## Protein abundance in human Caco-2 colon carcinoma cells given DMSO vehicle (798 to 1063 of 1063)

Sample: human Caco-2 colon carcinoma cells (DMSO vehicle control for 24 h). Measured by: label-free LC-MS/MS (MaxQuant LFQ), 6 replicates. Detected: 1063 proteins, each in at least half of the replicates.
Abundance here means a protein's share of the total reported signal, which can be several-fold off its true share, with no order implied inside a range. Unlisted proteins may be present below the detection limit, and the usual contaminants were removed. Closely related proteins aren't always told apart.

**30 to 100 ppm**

| gene | description |
| --- | --- |
| ABCF1 | ATP-binding cassette sub-family F member 1 |
| ACAA2 | 3-ketoacyl-CoA thiolase, mitochondrial |
| ACOT7 | Cytosolic acyl coenzyme A thioester hydrolase |
| ACSL3 | Fatty acid CoA ligase Acsl3 |
| ACSL5 | Long-chain-fatty-acid--CoA ligase 5 |
| ACTR2 | Actin-related protein 2 |
| ACTR3 | Actin-related protein 3 |
| AFG3L2 | Mitochondrial inner membrane m-AAA protease component AFG3L2 |
| AGMAT | Guanidino acid hydrolase, mitochondrial |
| AGRN | Agrin |
| ANP32A/ANP32CP | Acidic leucine-rich nuclear phosphoprotein 32 family member A |
| ANP32E | Acidic leucine-rich nuclear phosphoprotein 32 family member E |
| AP2A2/AP2A1 | AP-2 complex subunit alpha-2 |
| APEH | Acylamino-acid-releasing enzyme |
| ATG3 | Ubiquitin-like-conjugating enzyme ATG3 |
| ATL3 | Atlastin-3 |
| BCAT2 | Branched-chain-amino-acid aminotransferase, mitochondrial |
| BID | BH3-interacting domain death agonist |
| CAPZA2 | F-actin-capping protein subunit alpha-2 |
| CARS1 | Cysteine--tRNA ligase, cytoplasmic |
| CDV3 | Protein CDV3 homolog |
| CENPF | Centromere protein F |
| CHCHD2/CHCHD2P9 | Coiled-coil-helix-coiled-coil-helix domain-containing protein 2 |
| CIAO2B | Cytosolic iron-sulfur assembly component 2B |
| CIAPIN1 | Anamorsin |
| CKAP5 | Cytoskeleton-associated protein 5 |
| CMPK1 | UMP-CMP kinase |
| CNDP2 | Cytosolic non-specific dipeptidase |
| CNOT1 | CCR4-NOT transcription complex subunit 1 |
| CORO1C | Coronin-1C |
| COX20 | Cytochrome c oxidase assembly protein COX20, mitochondrial |
| CSDE1 | Cold shock domain-containing protein E1 |
| CUL1 | Cullin-1 |
| CYB5R3 | NADH-cytochrome b5 reductase 3 |
| CYFIP1 | Cytoplasmic FMR1-interacting protein 1 |
| DAP3 | Small ribosomal subunit protein mS29 |
| DBNL | Drebrin-like protein |
| DDX19A | ATP-dependent RNA helicase DDX19A |
| DDX46 | Probable ATP-dependent RNA helicase DDX46 |
| DHFR | Dihydrofolate reductase |
| DLAT | Dihydrolipoyllysine-residue acetyltransferase component of pyruvate dehydrogenase complex, mitochondrial |
| DNAJB1 | DnaJ homolog subfamily B member 1 |
| DYNC1LI1 | Cytoplasmic dynein 1 light intermediate chain 1 |
| EDF1 | Endothelial differentiation-related factor 1 |
| EHD1 | EH domain-containing protein 1 |
| EIF3J | Eukaryotic translation initiation factor 3 subunit J |
| EIF3L | Eukaryotic translation initiation factor 3 subunit L |
| EML4 | Echinoderm microtubule-associated protein-like 4 |
| EPB41L1 | Band 4.1-like protein 1 |
| ERP44 | Endoplasmic reticulum resident protein 44 |
| FAF2 | FAS-associated factor 2 |
| FDFT1 | Squalene synthase |
| FUBP3 | Far upstream element-binding protein 3 |
| FXR1 | RNA-binding protein FXR1 |
| G6PD | Glucose-6-phosphate 1-dehydrogenase |
| GNL1 | Guanine nucleotide-binding protein-like 1 |
| GORASP2 | Golgi reassembly-stacking protein 2 |
| GPD2 | Glycerol-3-phosphate dehydrogenase, mitochondrial |
| H1-10 | Histone H1.10 |
| HACD3 | Very-long-chain (3R)-3-hydroxyacyl-CoA dehydratase 3 |
| HEBP1 | Heme-binding protein 1 |
| HK2 | Hexokinase-2 |
| HNRNPUL1 | Heterogeneous nuclear ribonucleoprotein U-like protein 1 |
| HSD17B12 | Very-long-chain 3-oxoacyl-CoA reductase |
| HSD17B4 | Peroxisomal multifunctional enzyme type 2 |
| IARS1 | Isoleucine--tRNA ligase, cytoplasmic |
| IGF2BP2 | Insulin-like growth factor 2 mRNA-binding protein 2 |
| LAMC1 | Laminin subunit gamma-1 |
| LBR | Delta(14)-sterol reductase LBR |
| LETM1 | Mitochondrial proton/calcium exchanger protein |
| LRRC47 | Leucine-rich repeat-containing protein 47 |
| LSM14B | Protein LSM14 homolog B |
| LYAR | Cell growth-regulating nucleolar protein |
| MAGOH/MAGOHB | Protein mago nashi homolog |
| MAP2K2/MAP2K1 | Dual specificity mitogen-activated protein kinase kinase 2 |
| MPST | 3-mercaptopyruvate sulfurtransferase |
| MRPL44 | Large ribosomal subunit protein mL44 |
| MRPL45 | Large ribosomal subunit protein mL45 |
| MRPL49 | Large ribosomal subunit protein mL49 |
| MRPS9 | Small ribosomal subunit protein uS9m |
| MSI2 | RNA-binding protein Musashi homolog 2 |
| MTAP | S-methyl-5'-thioadenosine phosphorylase |
| MYBBP1A | Myb-binding protein 1A |
| MYCBP | c-Myc-binding protein |
| NAA15/NAA16 | N-alpha-acetyltransferase 15, NatA auxiliary subunit |
| NAA50 | N-alpha-acetyltransferase 50 |
| NDUFS3 | NADH dehydrogenase [ubiquinone] iron-sulfur protein 3, mitochondrial |
| NIT2 | Omega-amidase NIT2 |
| NSFL1C | NSFL1 cofactor p47 |
| NUDT4/NUDT4B | Diphosphoinositol polyphosphate phosphohydrolase 2 |
| NUP155 | Nuclear pore complex protein Nup155 |
| NUP205 | Nuclear pore complex protein Nup205 |
| PABPC4 | Polyadenylate-binding protein 4 |
| PAIP2 | Polyadenylate-binding protein-interacting protein 2 |
| PAPSS1 | Bifunctional 3'-phosphoadenosine 5'-phosphosulfate synthase 1 |
| PCK2 | Phosphoenolpyruvate carboxykinase [GTP], mitochondrial |
| PCYOX1 | Prenylcysteine oxidase 1 |
| PDHA1 | Pyruvate dehydrogenase E1 component subunit alpha, somatic form, mitochondrial |
| PDXDC1 | Pyridoxal-dependent decarboxylase domain-containing protein 1 |
| PFDN2 | Prefoldin subunit 2 |
| PFDN4 | Prefoldin subunit 4 |
| PFDN6 | Prefoldin subunit 6 |
| PFKL | ATP-dependent 6-phosphofructokinase, liver type |
| PFKM | ATP-dependent 6-phosphofructokinase, muscle type |
| PICALM | Phosphatidylinositol-binding clathrin assembly protein |
| PITPNA | Phosphatidylinositol transfer protein alpha isoform |
| PKP3 | Plakophilin-3 |
| POLR2H | DNA-directed RNA polymerases I, II, and III subunit RPABC3 |
| POMP | Proteasome maturation protein |
| PPID | Peptidyl-prolyl cis-trans isomerase D |
| PPT1 | Palmitoyl-protein thioesterase 1 |
| PREP | Prolyl endopeptidase |
| PRPF6 | Pre-mRNA-processing factor 6 |
| PRRC1 | Protein PRRC1 |
| PSAT1 | Phosphoserine aminotransferase |
| PSMA3 | Proteasome subunit alpha type-3 |
| PTPRC | Receptor-type tyrosine-protein phosphatase C |
| PUS1 | Pseudouridylate synthase 1 homolog |
| QARS1 | Glutamine--tRNA ligase |
| QPRT | Nicotinate-nucleotide pyrophosphorylase [carboxylating] |
| RAB1B | Ras-related protein Rab-1B |
| RAB2A/RAB2B | Ras-related protein Rab-2A |
| RAE1 | mRNA export factor RAE1 |
| RANBP2 | E3 SUMO-protein ligase RanBP2 |
| RANGAP1 | Ran GTPase-activating protein 1 |
| RBM4 | RNA-binding protein 4 |
| RCC1 | Regulator of chromosome condensation |
| RNPEP | Aminopeptidase B |
| RPA1 | Replication protein A 70 kDa DNA-binding subunit |
| RPA2 | Replication protein A 32 kDa subunit |
| RPS21 | Small ribosomal subunit protein eS21 |
| RRM2 | Ribonucleoside-diphosphate reductase subunit M2 |
| SAE1 | SUMO-activating enzyme subunit 1 |
| SCRN1 | Secernin-1 |
| SEC13 | Protein SEC13 homolog |
| SEPT7 | Septin-7 |
| SERPINB1 | Leukocyte elastase inhibitor |
| SF3A1 | Splicing factor 3A subunit 1 |
| SH3BGRL3 | SH3 domain-binding glutamic acid-rich-like protein 3 |
| SLC25A1 | Tricarboxylate transport protein, mitochondrial |
| SLC25A13 | Electrogenic aspartate/glutamate antiporter SLC25A13, mitochondrial |
| SLC38A2 | Sodium-coupled neutral amino acid symporter 2 |
| SMC1A | Structural maintenance of chromosomes protein 1A |
| SMCHD1 | Structural maintenance of chromosomes flexible hinge domain-containing protein 1 |
| SNRPA1 | U2 small nuclear ribonucleoprotein A' |
| SRP54 | Signal recognition particle subunit SRP54 |
| SRPK1 | SRSF protein kinase 1 |
| STAT1 | Signal transducer and activator of transcription 1-alpha/beta |
| TES | Testin |
| TIMM50 | Mitochondrial import inner membrane translocase subunit TIM50 |
| TOMM70 | Mitochondrial import receptor subunit TOM70 |
| TRIM25 | E3 ubiquitin/ISG15 ligase TRIM25 |
| TRMT112 | Multifunctional methyltransferase subunit TRM112-like protein |
| TSR1 | Pre-rRNA-processing protein TSR1 homolog |
| TTLL12 | Tubulin--tyrosine ligase-like protein 12 |
| TTN | Titin |
| TUBG2/TUBG1 | Tubulin gamma-2 chain |
| TXNDC17 | Thioredoxin domain-containing protein 17 |
| UBAP2L | Ubiquitin-associated protein 2-like |
| UBE2Z | Ubiquitin-conjugating enzyme E2 Z |
| UBXN1 | UBX domain-containing protein 1 |
| UCK2 | Uridine-cytidine kinase 2 |
| UGT1A6 | UDP-glucuronosyltransferase 1A6 |
| USO1 | General vesicular transport factor p115 |
| VDAC3 | Non-selective voltage-gated ion channel VDAC3 |
| WDR77 | Methylosome protein WDR77 |
| XPNPEP1 | Xaa-Pro aminopeptidase 1 |
| ZMPSTE24 | CAAX prenyl protease 1 homolog |

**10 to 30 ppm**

| gene name | name |
| --- | --- |
| AARS2 | Alanine--tRNA ligase, mitochondrial |
| ACIN1 | Apoptotic chromatin condensation inducer in the nucleus |
| ADAR | Double-stranded RNA-specific adenosine deaminase |
| ALDH9A1 | 4-trimethylaminobutyraldehyde dehydrogenase |
| ATP5PD | ATP synthase peripheral stalk subunit d, mitochondrial |
| ATP6V1B2 | V-type proton ATPase subunit B, brain isoform |
| CD2BP2 | CD2 antigen cytoplasmic tail-binding protein 2 |
| CDC123 | Translation initiation factor eIF2 assembly protein |
| CDK11A/CDK11B | Cyclin-dependent kinase 11A |
| CHCHD3 | MICOS complex subunit MIC19 |
| CHLSN | Protein cholesin |
| CLPTM1 | Putative lipid scramblase CLPTM1 |
| COPS4 | COP9 signalosome complex subunit 4 |
| CSTF2T | Cleavage stimulation factor subunit 2 tau variant |
| DDX39A | ATP-dependent RNA helicase DDX39A |
| DDX42 | ATP-dependent RNA helicase DDX42 |
| DENR | Density-regulated protein |
| DGKI | Diacylglycerol kinase iota |
| DNAJC8 | DnaJ homolog subfamily C member 8 |
| ELAC2 | Zinc phosphodiesterase ELAC protein 2 |
| EPB41L2 | Band 4.1-like protein 2 |
| FIS1 | Mitochondrial fission 1 protein |
| GALE | UDP-glucose 4-epimerase |
| GEMIN5 | Gem-associated protein 5 |
| GNPDA1/GNPDA2 | Glucosamine-6-phosphate deaminase 1 |
| GTF2I | General transcription factor II-I |
| HELLS | Lymphoid-specific helicase |
| HGD | Homogentisate 1,2-dioxygenase |
| HLA-B | HLA class I histocompatibility antigen, B alpha chain |
| ILK | Scaffold protein ILK |
| LAD1 | Ladinin-1 |
| LAMA5 | Laminin subunit alpha-5 |
| LDLR | Low-density lipoprotein receptor |
| LMAN1 | Protein ERGIC-53 |
| MAGED2 | Melanoma-associated antigen D2 |
| MAP4 | Microtubule-associated protein 4 |
| MARCKSL1 | MARCKS-related protein |
| MAT2B | Methionine adenosyltransferase 2 subunit beta |
| MRE11 | Double-strand break repair protein MRE11 |
| NAPA | Alpha-soluble NSF attachment protein |
| NFU1 | NFU1 iron-sulfur cluster scaffold homolog, mitochondrial |
| NLRP2 | NACHT, LRR and PYD domains-containing protein 2 |
| NOMO1/NOMO3/NOMO2 | BOS complex subunit NOMO1 |
| NOP2 | 28S rRNA (cytosine(4447)-C(5))-methyltransferase |
| NPM3 | Nucleoplasmin-3 |
| NUMA1 | Nuclear mitotic apparatus protein 1 |
| NUP210 | Nuclear pore membrane glycoprotein 210 |
| NUP98 | Nuclear pore complex protein Nup98-Nup96 |
| PACSIN2 | Protein kinase C and casein kinase substrate in neurons protein 2 |
| PGRMC1 | Membrane-associated progesterone receptor component 1 |
| PKP2 | Plakophilin-2 |
| POR | NADPH--cytochrome P450 reductase |
| PPP4C | Serine/threonine-protein phosphatase 4 catalytic subunit |
| PRRC2A | Protein PRRC2A |
| PSMD10 | 26S proteasome non-ATPase regulatory subunit 10 |
| PSMD3 | 26S proteasome non-ATPase regulatory subunit 3 |
| PTGES2 | Prostaglandin E synthase 2 |
| PTK7 | Inactive tyrosine-protein kinase 7 |
| RCN2 | Reticulocalbin-2 |
| RNASEH2B | Ribonuclease H2 subunit B |
| RPL26L1/RPL26 | Ribosomal protein uL24-like |
| RRBP1 | Ribosome-binding protein 1 |
| SARS2 | Serine--tRNA ligase, mitochondrial |
| SEC24C | Protein transport protein Sec24C |
| SF3B2 | Splicing factor 3B subunit 2 |
| SF3B4 | Splicing factor 3B subunit 4 |
| SMARCA4 | Transcription activator BRG1 |
| SMC4 | Structural maintenance of chromosomes protein 4 |
| SRP68 | Signal recognition particle subunit SRP68 |
| SRRM2 | Serine/arginine repetitive matrix protein 2 |
| SRRT | Serrate RNA effector molecule homolog |
| TRMT61A | tRNA (adenine(58)-N(1))-methyltransferase catalytic subunit TRMT61A |
| TXLNA | Alpha-taxilin |
| UBE2O | (E3-independent) E2 ubiquitin-conjugating enzyme |
| UBR4 | E3 ubiquitin-protein ligase UBR4 |
| UCHL3 | Ubiquitin carboxyl-terminal hydrolase isozyme L3 |
| VASP | Vasodilator-stimulated phosphoprotein |
| VPS29 | Vacuolar protein sorting-associated protein 29 |
| WARS1 | Tryptophan--tRNA ligase, cytoplasmic |
| ZNF207 | BUB3-interacting and GLEBS motif-containing protein ZNF207 |

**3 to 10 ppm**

| gene | name |
| --- | --- |
| ACBD3 | Golgi resident protein GCP60 |
| AGFG1 | Arf-GAP domain and FG repeat-containing protein 1 |
| AP3D1 | AP-3 complex subunit delta-1 |
| CLIC4 | Chloride intracellular channel protein 4 |
| DKFZp564P2062 | Succinyl-CoA ligase subunit beta |
| EMD | Emerin |
| HUWE1 | E3 ubiquitin-protein ligase HUWE1 |
| LRP2 | Low-density lipoprotein receptor-related protein 2 |
| NAT10 | RNA cytidine acetyltransferase |
| PPP6R3 | Serine/threonine-protein phosphatase 6 regulatory subunit 3 |
| RAD23A | UV excision repair protein RAD23 homolog A |
| RBM7 | RNA-binding protein 7 |
| SNX6/SNX32 | Sorting nexin-6 |
| TIGAR | Fructose-2,6-bisphosphatase TIGAR |
| TM9SF2 | Transmembrane 9 superfamily member 2 |
| TWF1 | Twinfilin-1 |

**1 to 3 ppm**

| gene | protein |
| --- | --- |
| DAB2 | Disabled homolog 2 |
| PEX19 | Peroxisomal biogenesis factor 19 |